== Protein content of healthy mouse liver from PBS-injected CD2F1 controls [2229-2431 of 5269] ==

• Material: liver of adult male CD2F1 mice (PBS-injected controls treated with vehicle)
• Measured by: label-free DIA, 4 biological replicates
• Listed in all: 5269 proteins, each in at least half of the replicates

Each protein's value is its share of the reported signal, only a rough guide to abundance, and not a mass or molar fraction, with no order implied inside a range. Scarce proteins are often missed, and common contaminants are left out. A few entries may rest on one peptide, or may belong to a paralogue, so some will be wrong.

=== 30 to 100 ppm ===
Acp2; Actr1b; Adpgk; Aip; Ap3m1; Arhgef10l; Aspa; Atp13a1; Atp6v1e1; Atp6v1f.
Atpaf2; Aurkaip1; Bag5; Bcam; Bet1; Bola3; Cadm1; Casp3; Cbx1; Ccar2.
Ccdc93; Cd82; Cdc42bpb; Chpt1; Cideb; Ckap5; Clcc1; Clmn; Cnbp; Col6a5.
Copg2; Cops8; Cox20; Ctsc; Cul2; Dap3; Dgat2; Dhrs11; Dmd; Dmxl2.
Dnase2; Dnttip2; Dpy19l1; Dsg2; Dtd2; Dtx3l; Ecm1; Efr3a; Eif2d; Eif2s3y.
Eif4a3; Ell; Elovl1; Eps15; Etfrf1; Faf2; Fam234a; Fam98a; Fbxo7; Flii.
Fmnl2; Fmo2; Fxn; G3bp2; Gch1; Gid8; Gmppa; Gnas; Golga2; Gpx3.
Gstm5; Guk1; Hmox2; Hnrnpul1; Huwe1; Igbp1; Igkv6-17; Ilk; Ipo8; Isca2.
Itga2b; Kpna1; Lamb2; Lancl1; Lclat1; Lrba; Luc7l2; Lypla2; Man1a1; Mapk14.
Marcks; Metap2; Mgst3; Mmaa; Mocs2; Mprip; Mrpl13; Mrpl14; Mrpl17; Mrpl37.
Mrpl39; Mrpl40; Mrpl41; Mrps30; Mrps31; Mycbp; Mydgf; Nae1; Nat8f5; Nceh1.
Ndufaf1; Ndufaf3; Nhp2; Nme3; Nrdc; Nsun2; Nudcd2; Nudt12; Nup188; Nup88.
Osbpl8; Oxnad1; Parp1; Parp3; Pcyt1a; Pdhx; Pfdn2; Pfdn6; Pfkfb1; Pgpep1.
Phpt1; Pin4; Pir; Pisd; Plbd2; Pofut1; Ppme1; Ppp1r7; Ppp6r1; Ppp6r3.
Prkra; Prmt5; Prrc2c; Ptbp3; Ptprf; Pts; Puf60; Rab5b; Rab6a; Rab8a.
Rai14; Ralb; Raly; Rhbg; Rnaset2a/Rnaset2b; Romo1; Rxra; S100a1; S100a10; S100a13.
Sbds; Scamp3; Selenoi; Sf3b6; Sgpl1; Sh3gl1; Sh3glb2; Sirt3; Skic8; Slc25a23.
Slc25a4; Slc2a9; Slk; Snrpd1; Snx7; Soat2; Srd5a1; Srp19; Srrt; Ssrp1.
Stard4; Stard5; Stub1; Svil; Swap70; Szrd1; Tbc1d2b; Tbl2; Tfip11; Thtpa.
Thumpd3; Tmem167a; Tmprss6; Tmx3; Tns2; Tpm2; Ttc39b; Txndc15; Uba3; Xpnpep3.
Ykt6; Yy1; Znf207.